**Homo sapiens BEND4 BEN domain-containing protein 4 [Q6ZU67]**

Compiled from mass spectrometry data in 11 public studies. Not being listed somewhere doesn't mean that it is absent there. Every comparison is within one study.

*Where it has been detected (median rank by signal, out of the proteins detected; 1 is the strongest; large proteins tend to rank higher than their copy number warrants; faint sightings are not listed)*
• JeKo-1 cells [#3400 of 5500 (1 study)]
• germinal vesicle oocytes [#4100 of 6000 (1 study)]
• T-ALL cells [#5100 of 7500 (1 study)]
• iPSC-derived cardiomyocytes [#7400 of 11000 (1 study)]

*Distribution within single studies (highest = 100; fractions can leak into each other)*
• SEM cells 100, RCH-ACV cells 96, COG-LL-402h cells 89, NALM-6 cells 85, down to COG-LL-394h cells 6

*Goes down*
• iPSC-derived endothelial cells (day 21) vs undifferentiated iPSCs [human iPSC-derived endothelial cells vs human induced pluripotent stem cells]: quantified only in iPSC (n=3)
• DOT1L inhibitor vs DMSO [human OCI-Ly8 diffuse large B cell lymphoma cells]: 2× (n=4)
• DOT1L inhibitor plus EZH2 inhibitor vs DMSO [human OCI-Ly8 diffuse large B cell lymphoma cells]: 2× (n=4)
• DOT1L inhibitor plus EZH2 inhibitor vs DMSO [human SU-DHL-6 diffuse large B cell lymphoma cells]: 1.9× (n=4)

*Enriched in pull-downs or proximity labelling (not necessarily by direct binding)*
• double-stranded ISD vs single-stranded ISD DNA [nucleic acid affinity pull-downs from lysates of human THP-1 cells]: quantified only in dsISD DNA (n=3)

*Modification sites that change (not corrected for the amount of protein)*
• K436 acetylation (Q6ZU67): MS-275 (3 µM, 24 h) vs untreated [human HAP1 cells]: 1.9× higher (n=3)
• S194 phosphorylation (Q6ZU67): cisplatin for 24 h vs untreated, V5-CT45 cells [human OVCAR5 ovarian cancer cells]: 1.8× lower (n=4)
• S440 phosphorylation (Q6ZU67): 30 min anti-IgM stimulation vs unstimulated, both with DMSO solvent [human BL-2 Burkitt lymphoma cells]: 3.1× higher (n=2)